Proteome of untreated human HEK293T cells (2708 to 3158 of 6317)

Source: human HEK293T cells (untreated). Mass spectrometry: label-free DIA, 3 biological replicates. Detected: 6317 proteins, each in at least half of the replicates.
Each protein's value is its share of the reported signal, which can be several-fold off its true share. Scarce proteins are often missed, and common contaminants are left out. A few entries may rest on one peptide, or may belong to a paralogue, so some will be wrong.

2708. EP400 [Q96L91]; 61 ppm
2709. CTSB [P07858]; 61 ppm
2710. RPS19BP1 [Q86WX3]; 61 ppm
2711. NOPCHAP1 [Q8N5I9]; 61 ppm
2712. HECA [Q9UBI9]; 61 ppm
2713. PTTG1IP [P53801]; 61 ppm
2714. LYN [P07948]; 61 ppm
2715. PCLAF [Q15004]; 61 ppm
2716. IDI1 [Q13907]; 61 ppm
2717. ZMYM1 [Q5SVZ6]; 61 ppm
2718. MRPL14 [Q6P1L8]; 61 ppm
2719. KIF1A [Q12756]; 61 ppm
2720. CDCA8 [Q53HL2]; 61 ppm
2721. HAUS5 [O94927]; 61 ppm
2722. LIMS1 [C9JF46]; 61 ppm
2723. CHTOP [Q9Y3Y2]; 61 ppm
2724. CAV1 [C9JKI3]; 61 ppm
2725. PDHX [O00330]; 61 ppm
2726. GUK1 [Q16774]; 61 ppm
2727. ARL6IP5 [O75915]; 61 ppm
2728. ERCC2 [P18074]; 61 ppm
2729. HEATR5A [Q86XA9]; 61 ppm
2730. MTERF4 [Q7Z6M4]; 61 ppm
2731. FANCI [Q9NVI1]; 61 ppm
2732. JUP [P14923]; 61 ppm
2733. NOP16 [Q9Y3C1]; 61 ppm
2734. MAP1B [P46821]; 61 ppm
2735. RNASEH2B [Q5TBB1]; 61 ppm
2736. SKIC2 [Q15477]; 61 ppm
2737. AHCYL2 [Q96HN2]; 61 ppm
2738. HAUS8 [Q9BT25]; 61 ppm
2739. TAF7L [Q5H9L4]; 61 ppm
2740. MMUT [P22033]; 61 ppm
2741. IPO9 [Q96P70]; 60 ppm
2742. FAM98B [Q52LJ0]; 60 ppm
2743. NDUFA1 [O15239]; 60 ppm
2744. DIDO1 [Q9BTC0]; 60 ppm
2745. ACOT13 [Q9NPJ3]; 60 ppm
2746. MKRN2 [Q9H000]; 60 ppm
2747. SNRNP27 [Q8WVK2]; 60 ppm
2748. RBM8A [Q9Y5S9]; 60 ppm
2749. AURKB [Q96GD4]; 60 ppm
2750. PFDN4 [Q9NQP4]; 60 ppm
2751. SF3B6 [Q9Y3B4]; 60 ppm
2752. ERLEC1 [Q96DZ1]; 60 ppm
2753. MEAK7 [Q6P9B6]; 60 ppm
2754. DDX56 [Q9NY93]; 60 ppm
2755. MRPS35 [P82673]; 60 ppm
2756. LRRC41 [Q15345]; 60 ppm
2757. DHX40 [Q8IX18]; 60 ppm
2758. AP1G1 [O43747]; 60 ppm
2759. RAB8A [P61006]; 60 ppm
2760. SWAP70 [Q9UH65]; 60 ppm
2761. WASF2 [Q9Y6W5]; 60 ppm
2762. FERMT2 [Q96AC1]; 60 ppm
2763. PDP1 [Q9P0J1]; 60 ppm
2764. MPHOSPH10 [O00566]; 60 ppm
2765. CAND2 [O75155]; 60 ppm
2766. AUP1 [Q9Y679]; 60 ppm
2767. TOR1B [O14657]; 60 ppm
2768. PIP4K2C [Q8TBX8]; 60 ppm
2769. TJP1 [Q07157]; 60 ppm
2770. DAPK3 [O43293]; 60 ppm
2771. PLXNB2 [O15031]; 60 ppm
2772. CLN6 [Q9NWW5]; 60 ppm
2773. KGD4 [P82909]; 60 ppm
2774. CHMP4B [Q9H444]; 60 ppm
2775. WAPL [Q7Z5K2]; 60 ppm
2776. MOB1A [Q9H8S9]; 60 ppm
2777. WDR13 [Q9H1Z4]; 59 ppm
2778. PREPL [Q4J6C6]; 59 ppm
2779. ROCK1 [Q13464]; 59 ppm
2780. R3HDM4 [Q96D70]; 59 ppm
2781. TBC1D4 [O60343]; 59 ppm
2782. LARP4B [Q92615]; 59 ppm
2783. SKP1 [P63208]; 59 ppm
2784. TMEM63B [Q5T3F8]; 59 ppm
2785. MRPL48 [Q96GC5]; 59 ppm
2786. CSNK1D [P48730]; 59 ppm
2787. Glutamyl-tRNA(Gln) amidotransferase subunit C, mitochondrial (H0YIV9); 59 ppm
2788. HMBS [P08397]; 59 ppm
2789. TSC2 [P49815]; 59 ppm
2790. ELOA [A0A024RAC6]; 59 ppm
2791. VPS52 [Q8N1B4]; 59 ppm
2792. GMNN [O75496]; 59 ppm
2793. NFATC1 [O95644]; 59 ppm
2794. P3H3 [Q8IVL6]; 59 ppm
2795. COPS6 [Q7L5N1]; 59 ppm
2796. STK3 [Q13188]; 59 ppm
2797. DPP9 [Q86TI2]; 59 ppm
2798. NXN [Q6DKJ4]; 59 ppm
2799. CHEK2 [O96017]; 59 ppm
2800. TOMM5 [Q8N4H5]; 59 ppm
2801. BORCS8 [Q96FH0]; 59 ppm
2802. ARMC8 [Q8IUR7]; 59 ppm
2803. PDCD2 [Q16342]; 59 ppm
2804. EXOC3 [O60645]; 59 ppm
2805. INPP5F [Q9Y2H2]; 59 ppm
2806. SLC25A12 [O75746]; 59 ppm
2807. GOSR2 [A0A1W2PPG1]; 59 ppm
2808. ABHD10 [Q9NUJ1]; 59 ppm
2809. XPC [Q01831]; 59 ppm
2810. TOR1AIP2 [Q8NFQ8]; 59 ppm
2811. KTI12 [Q96EK9]; 59 ppm
2812. POLE [Q07864]; 59 ppm
2813. FTO [Q9C0B1]; 59 ppm
2814. EEA1 [Q15075]; 59 ppm
2815. NDC80 [O14777]; 59 ppm
2816. KIDINS220 [Q9ULH0]; 58 ppm
2817. GTPBP1 [O00178]; 58 ppm
2818. RANBP10 [Q6VN20]; 58 ppm
2819. AARSD1 [Q9BTE6]; 58 ppm
2820. COQ7 [Q99807]; 58 ppm
2821. ME1 [P48163]; 58 ppm
2822. GINS2 [Q9Y248]; 58 ppm
2823. SLC1A5 [Q15758]; 58 ppm
2824. AVL9 [Q8NBF6]; 58 ppm
2825. RBPJ [Q06330]; 58 ppm
2826. ANXA4 [P09525]; 58 ppm
2827. DDX10 [Q13206]; 58 ppm
2828. DNAAF10 [Q96MX6]; 58 ppm
2829. PIGK [Q92643]; 58 ppm
2830. NVL [O15381]; 58 ppm
2831. RABGGTA [Q92696]; 58 ppm
2832. ARFIP2 [P53365]; 58 ppm
2833. MAPRE3 [Q9UPY8]; 58 ppm
2834. BABAM2 [Q9NXR7]; 58 ppm
2835. GALE [Q14376]; 58 ppm
2836. POLR2C [P19387]; 58 ppm
2837. VWA8 [A3KMH1]; 58 ppm
2838. CLASP2 [E7ERI8]; 58 ppm
2839. AAR2 [Q9Y312]; 58 ppm
2840. MRPL51 [Q4U2R6]; 58 ppm
2841. ALDH3A2 [P51648]; 58 ppm
2842. HACD2 [Q6Y1H2]; 58 ppm
2843. SMAP [O00193]; 58 ppm
2844. NENF [Q9UMX5]; 58 ppm
2845. RCL1 [Q9Y2P8]; 58 ppm
2846. SNAPIN [O95295]; 58 ppm
2847. PDLIM3 [Q53GG5]; 58 ppm
2848. SDF4 [Q9BRK5]; 58 ppm
2849. PDZD11 [Q5EBL8]; 58 ppm
2850. ACBD6 [Q9BR61]; 58 ppm
2851. MARS2 [Q96GW9]; 58 ppm
2852. PHIP [Q8WWQ0]; 58 ppm
2853. ENOPH1 [Q9UHY7]; 58 ppm
2854. Utp12 domain-containing protein (A0A096LPI6); 58 ppm
2855. WNK2 [Q9Y3S1]; 58 ppm
2856. USP24 [Q9UPU5]; 58 ppm
2857. RRN3 [Q9NYV6]; 58 ppm
2858. SCARB2 [Q14108]; 58 ppm
2859. ATP6V0C [P27449]; 57 ppm
2860. MYL6B [P14649]; 57 ppm
2861. HMOX1 [P09601]; 57 ppm
2862. OPA1 [O60313]; 57 ppm
2863. EED [O75530]; 57 ppm
2864. NRG2 [O14511]; 57 ppm
2865. RDH13 [Q8NBN7]; 57 ppm
2866. RALB [P11234]; 57 ppm
2867. ZC3H7A [Q8IWR0]; 57 ppm
2868. TPX2 [Q9ULW0]; 57 ppm
2869. RING1 [Q06587]; 57 ppm
2870. TTC38 [Q5R3I4]; 57 ppm
2871. RNASET2 [O00584]; 57 ppm
2872. IVD [P26440]; 57 ppm
2873. ARPP19 [P56211]; 57 ppm
2874. MPP1 [Q00013]; 57 ppm
2875. CXorf38 [Q8TB03]; 57 ppm
2876. RADX [Q6NSI4]; 57 ppm
2877. RCOR1 [Q9UKL0]; 57 ppm
2878. NCAPD3 [P42695]; 57 ppm
2879. GOLGA2 [Q08379]; 57 ppm
2880. PAK4 [O96013]; 57 ppm
2881. CPSF4 [C9JEV9]; 57 ppm
2882. PRR3 [P79522]; 57 ppm
2883. PLD3 [Q8IV08]; 57 ppm
2884. MRPS18A [Q9NVS2]; 57 ppm
2885. PIK3C3 [Q8NEB9]; 57 ppm
2886. C3orf38 [Q5JPI3]; 57 ppm
2887. SPNS1 [Q9H2V7]; 57 ppm
2888. ALKBH1 [Q13686]; 57 ppm
2889. NUCKS1 [Q9H1E3]; 57 ppm
2890. MRPL27 [Q9P0M9]; 57 ppm
2891. RAI14 [Q9P0K7]; 57 ppm
2892. GK [P32189]; 57 ppm
2893. LRWD1 [Q9UFC0]; 57 ppm
2894. VAV2 [P52735]; 57 ppm
2895. SOD2 [P04179]; 57 ppm
2896. SUFU [Q9UMX1]; 57 ppm
2897. SLMAP [Q14BN4]; 57 ppm
2898. DDX24 [Q9GZR7]; 57 ppm
2899. HIBADH [P31937]; 57 ppm
2900. RNF20 [Q5VTR2]; 56 ppm
2901. KNTC1 [P50748]; 56 ppm
2902. CD59 [P13987]; 56 ppm
2903. LLPH [Q9BRT6]; 56 ppm
2904. CBX5 [P45973]; 56 ppm
2905. UBE4A [Q14139]; 56 ppm
2906. UBA3 [Q8TBC4]; 56 ppm
2907. POP7 [O75817]; 56 ppm
2908. MRPL4 [Q9BYD3]; 56 ppm
2909. FLOT2 [Q14254]; 56 ppm
2910. SLC35B2 [Q8TB61]; 56 ppm
2911. PRR14 [Q9BWN1]; 56 ppm
2912. POLR2I [P36954]; 56 ppm
2913. PRC1 [O43663]; 56 ppm
2914. NT5C3A [Q9H0P0]; 56 ppm
2915. NAA35 [Q5VZE5]; 56 ppm
2916. PARD3 [Q5VWU8]; 56 ppm
2917. MALT1 [Q9UDY8]; 56 ppm
2918. RICTOR [Q6R327]; 56 ppm
2919. BCAT2 [O15382]; 56 ppm
2920. PPP6C [O00743]; 56 ppm
2921. OSBPL8 [Q9BZF1]; 56 ppm
2922. POLR3F [Q9H1D9]; 56 ppm
2923. UBL4A [P11441]; 56 ppm
2924. ITGA5 [P08648]; 56 ppm
2925. SYNE2 [Q8WXH0]; 56 ppm
2926. CLPTM1L [Q96KA5]; 56 ppm
2927. SH3BGRL3 [Q9H299]; 56 ppm
2928. SENP3 [Q9H4L4]; 56 ppm
2929. NUP35 [Q8NFH5]; 56 ppm
2930. DIP2B [Q9P265]; 56 ppm
2931. YIPF4 [Q9BSR8]; 56 ppm
2932. SRCAP [Q6ZRS2]; 56 ppm
2933. ALCAM [Q13740]; 56 ppm
2934. ZBTB9 [Q96C00]; 56 ppm
2935. MTX2 [O75431]; 56 ppm
2936. AACS [Q86V21]; 56 ppm
2937. CRBN [Q96SW2]; 56 ppm
2938. GPCPD1 [Q9NPB8]; 56 ppm
2939. C5orf22 [Q49AR2]; 56 ppm
2940. RTF1 [Q92541]; 56 ppm
2941. LSM6 [P62312]; 56 ppm
2942. MTRR [Q9UBK8]; 55 ppm
2943. TTN [Q8WZ42]; 55 ppm
2944. SMAP2 [Q8WU79]; 55 ppm
2945. RAP2B [P61225]; 55 ppm
2946. MPDU1 [O75352]; 55 ppm
2947. ACSL4 [O60488]; 55 ppm
2948. NDUFB5 [O43674]; 55 ppm
2949. VN1R5 [Q7Z5H4]; 55 ppm
2950. ARHGEF1 [Q92888]; 55 ppm
2951. MRPL55 [Q7Z7F7]; 55 ppm
2952. ADPRS [Q9NX46]; 55 ppm
2953. WDR6 [Q9NNW5]; 55 ppm
2954. NT5C [Q8TCD5]; 55 ppm
2955. PLRG1 [O43660]; 55 ppm
2956. FASTKD2 [Q9NYY8]; 55 ppm
2957. CUX1 [P39880]; 55 ppm
2958. PPP2R5E [Q16537]; 55 ppm
2959. SEC24A [O95486]; 55 ppm
2960. CTSC [P53634]; 55 ppm
2961. NAA40 [Q86UY6]; 55 ppm
2962. OSBPL2 [Q9H1P3]; 55 ppm
2963. WDR45B [Q5MNZ6]; 55 ppm
2964. UBE2D1 [P51668]; 55 ppm
2965. RRP8 [O43159]; 55 ppm
2966. MSI1 [O43347]; 55 ppm
2967. DCAF8 [Q5TAQ9]; 55 ppm
2968. EXD2 [Q9NVH0]; 55 ppm
2969. NRBP1 [Q9UHY1]; 55 ppm
2970. CDC34 [P49427]; 55 ppm
2971. DCTN5 [Q9BTE1]; 55 ppm
2972. RAD18 [Q9NS91]; 55 ppm
2973. SF3B4 [Q15427]; 55 ppm
2974. PTBP2 [Q9UKA9]; 55 ppm
2975. PEA15 [Q15121]; 55 ppm
2976. PLAA [Q9Y263]; 55 ppm
2977. ADRM1 [Q16186]; 55 ppm
2978. AKAP17A [Q02040]; 55 ppm
2979. NELFCD [Q8IXH7]; 55 ppm
2980. ZPR1 [O75312]; 55 ppm
2981. ARF5 [P84085]; 55 ppm
2982. IRAK1 [P51617]; 55 ppm
2983. SEC61B [P60468]; 55 ppm
2984. HDAC3 [O15379]; 55 ppm
2985. MYCBP [Q99417]; 55 ppm
2986. SMARCD2 [Q92925]; 55 ppm
2987. SMARCAD1 [Q9H4L7]; 54 ppm
2988. PIGT [A0A1W2PP53]; 54 ppm
2989. RBM26 [Q5T8P6]; 54 ppm
2990. UBE2S [Q16763]; 54 ppm
2991. AAMDC [Q9H7C9]; 54 ppm
2992. CFAP20 [Q9Y6A4]; 54 ppm
2993. TAB1 [Q15750]; 54 ppm
2994. RIF1 [Q5UIP0]; 54 ppm
2995. F11R [Q9Y624]; 54 ppm
2996. NELFA [Q9H3P2]; 54 ppm
2997. PPID [Q08752]; 54 ppm
2998. CD9 [P21926]; 54 ppm
2999. PURA [Q00577]; 54 ppm
3000. ETFDH [Q16134]; 54 ppm
3001. NEMF [O60524]; 54 ppm
3002. RBM15B [Q8NDT2]; 54 ppm
3003. TSFM [P43897]; 54 ppm
3004. MRPS24 [Q96EL2]; 54 ppm
3005. STRN3 [Q13033]; 54 ppm
3006. MT-ATP6 [P00846]; 54 ppm
3007. ANAPC5 [Q9UJX4]; 54 ppm
3008. ANAPC1 [Q9H1A4]; 54 ppm
3009. NFKB2 [Q00653]; 54 ppm
3010. LAMTOR3 [Q9UHA4]; 54 ppm
3011. PSMG3 [Q9BT73]; 54 ppm
3012. RPUSD3 [C9JM75]; 54 ppm
3013. CDK2AP1 [O14519]; 54 ppm
3014. POLD3 [Q15054]; 54 ppm
3015. TRIM24 [O15164]; 54 ppm
3016. MRPL2 [Q5T653]; 54 ppm
3017. MIOS [Q9NXC5]; 54 ppm
3018. DHCR7 [Q9UBM7]; 54 ppm
3019. PRKD2 [Q9BZL6]; 54 ppm
3020. GGT3P/GGT1/GGT2P [A6NGU5]; 54 ppm
3021. TRABD [Q9H4I3]; 54 ppm
3022. STRIP1 [Q5VSL9]; 54 ppm
3023. HINT2 [Q9BX68]; 54 ppm
3024. GOLM2 [Q6P4E1]; 54 ppm
3025. MRPS17 [Q9Y2R5]; 54 ppm
3026. CISD2 [Q8N5K1]; 54 ppm
3027. SBF1 [O95248]; 54 ppm
3028. FAM83D [Q9H4H8]; 54 ppm
3029. PARL [Q9H300]; 54 ppm
3030. GLIPR2 [Q9H4G4]; 54 ppm
3031. ACAA1 [P09110]; 54 ppm
3032. NCAPH2 [Q6IBW4]; 54 ppm
3033. DHODH [Q02127]; 54 ppm
3034. COQ5 [Q5HYK3]; 54 ppm
3035. MTNAP1 [Q9BSJ5]; 54 ppm
3036. XRN1 [Q8IZH2]; 54 ppm
3037. SPPL2A [Q8TCT8]; 53 ppm
3038. HS1BP3 [Q53T59]; 53 ppm
3039. CD276 [Q5ZPR3]; 53 ppm
3040. SURF6 [O75683]; 53 ppm
3041. WFDC6 [Q9BQY6]; 53 ppm
3042. DNAJA2 [O60884]; 53 ppm
3043. PPP1R10 [Q96QC0]; 53 ppm
3044. NLRX1 [Q86UT6]; 53 ppm
3045. GCAT [O75600]; 53 ppm
3046. ZNHIT2 [Q9UHR6]; 53 ppm
3047. OCLN [Q16625]; 53 ppm
3048. GTF2B [Q00403]; 53 ppm
3049. TTC9C [Q8N5M4]; 53 ppm
3050. FAM3C [Q92520]; 53 ppm
3051. FYTTD1 [Q96QD9]; 53 ppm
3052. CHD8 [Q9HCK8]; 53 ppm
3053. RACGAP1 [Q9H0H5]; 53 ppm
3054. NAA30 [Q147X3]; 53 ppm
3055. SNX17 [Q15036]; 53 ppm
3056. ERMP1 [Q7Z2K6]; 53 ppm
3057. TASOR [Q9UK61]; 53 ppm
3058. MNAT1 [P51948]; 53 ppm
3059. GTF3C2 [Q8WUA4]; 53 ppm
3060. TOR3A [Q9H497]; 53 ppm
3061. MRPS10 [P82664]; 53 ppm
3062. BRCA1 [P38398]; 53 ppm
3063. TP53BP2 [Q13625]; 53 ppm
3064. TOR2A [Q5JU69]; 53 ppm
3065. DSG2 [Q14126]; 53 ppm
3066. ARID3B [Q8IVW6]; 53 ppm
3067. NF2 [P35240]; 53 ppm
3068. BRD1 [O95696]; 53 ppm
3069. NDUFAF5 [Q5TEU4]; 53 ppm
3070. VPS45 [Q9NRW7]; 53 ppm
3071. ACADVL [P49748]; 53 ppm
3072. L3HYPDH [Q96EM0]; 53 ppm
3073. CRABP2 [P29373]; 53 ppm
3074. ADGB [Q8N7X0]; 53 ppm
3075. CASP3 [P42574]; 53 ppm
3076. EMC9 [Q9Y3B6]; 53 ppm
3077. PTGR3 [Q8N4Q0]; 53 ppm
3078. STXBP1 [P61764]; 53 ppm
3079. GNL3L [Q9NVN8]; 53 ppm
3080. Cofactor required for Sp1 transcriptional activation subunit 6 (A0A1W2PRB8); 53 ppm
3081. LAMP2 [P13473]; 53 ppm
3082. ATP5MK [Q96IX5]; 53 ppm
3083. C8orf82 [Q6P1X6]; 53 ppm
3084. SNRPG [P62308]; 53 ppm
3085. NUDT8 [Q8WV74]; 53 ppm
3086. SLC25A36 [Q96CQ1]; 53 ppm
3087. VPS72 [Q15906]; 53 ppm
3088. SMARCA1 [P28370]; 52 ppm
3089. SNTB1 [Q13884]; 52 ppm
3090. GRB2 [P62993]; 52 ppm
3091. GGA1 [Q9UJY5]; 52 ppm
3092. ARFGAP3 [Q9NP61]; 52 ppm
3093. MAGT1 [Q9H0U3]; 52 ppm
3094. LARP7 [Q4G0J3]; 52 ppm
3095. FBXO22 [Q8NEZ5]; 52 ppm
3096. GORASP2 [Q9H8Y8]; 52 ppm
3097. WDR75 [Q8IWA0]; 52 ppm
3098. WASHC4 [Q2M389]; 52 ppm
3099. FANCD2 [Q9BXW9]; 52 ppm
3100. GNG5 [P63218]; 52 ppm
3101. TCTN3 [Q6NUS6]; 52 ppm
3102. ARFGAP1 [Q8N6T3]; 52 ppm
3103. ZNF768 [Q9H5H4]; 52 ppm
3104. NSL1 [Q96IY1]; 52 ppm
3105. ADD3 [Q9UEY8]; 52 ppm
3106. FBXW11 [Q9UKB1]; 52 ppm
3107. KDM5C [P41229]; 52 ppm
3108. IST1 [P53990]; 52 ppm
3109. FLAD1 [Q8NFF5]; 52 ppm
3110. RBMS1 [P29558]; 52 ppm
3111. NUDT9 [Q9BW91]; 52 ppm
3112. GLB1 [P16278]; 52 ppm
3113. GPAA1 [O43292]; 52 ppm
3114. DNASE2 [O00115]; 52 ppm
3115. MRPS14 [O60783]; 52 ppm
3116. SLC25A19 [Q9HC21]; 52 ppm
3117. TUBGCP3 [Q96CW5]; 52 ppm
3118. CHMP2B [Q9UQN3]; 52 ppm
3119. SELENOK [Q9Y6D0]; 52 ppm
3120. SINHCAF [Q9NP50]; 52 ppm
3121. MZT2B [Q6NZ67]; 52 ppm
3122. DNAJC13 [O75165]; 52 ppm
3123. EHMT1 [Q9H9B1]; 52 ppm
3124. DDX52 [Q9Y2R4]; 52 ppm
3125. SLC7A5 [Q01650]; 52 ppm
3126. LAMB1 [P07942]; 52 ppm
3127. ZFAND1 [Q8TCF1]; 52 ppm
3128. P3H1 [Q32P28]; 52 ppm
3129. PPWD1 [Q96BP3]; 52 ppm
3130. NDUFA3 [O95167]; 52 ppm
3131. SLAIN2 [Q9P270]; 52 ppm
3132. ITPK1 [G3V4M9]; 52 ppm
3133. PYGO2 [Q9BRQ0]; 52 ppm
3134. STX12 [Q86Y82]; 52 ppm
3135. BCKDHB [P21953]; 52 ppm
3136. SCCPDH [Q8NBX0]; 52 ppm
3137. POLR2K [P53803]; 52 ppm
3138. CNN2 [Q99439]; 52 ppm
3139. MRPL24 [Q96A35]; 52 ppm
3140. SP9 [P0CG40]; 52 ppm
3141. DHX57 [Q6P158]; 52 ppm
3142. ERCC4 [Q92889]; 51 ppm
3143. UBQLN2 [Q9UHD9]; 51 ppm
3144. CHCHD10 [Q8WYQ3]; 51 ppm
3145. RBMX2 [Q9Y388]; 51 ppm
3146. OPHN1 [O60890]; 51 ppm
3147. TMEM70 [Q9BUB7]; 51 ppm
3148. ERLIN1 [O75477]; 51 ppm
3149. MED18 [Q9BUE0]; 51 ppm
3150. PPP2R1B [P30154]; 51 ppm
3151. VAMP8 [Q9BV40]; 51 ppm
3152. WRAP73 [Q9P2S5]; 51 ppm
3153. SPAST [A0A2R8Y4I8]; 51 ppm
3154. ARMT1 [Q9H993]; 51 ppm
3155. CHMP6 [Q96FZ7]; 51 ppm
3156. NFATC2IP [Q8NCF5]; 51 ppm
3157. TTF1 [Q15361]; 51 ppm
3158. ASB6 [Q9NWX5]; 51 ppm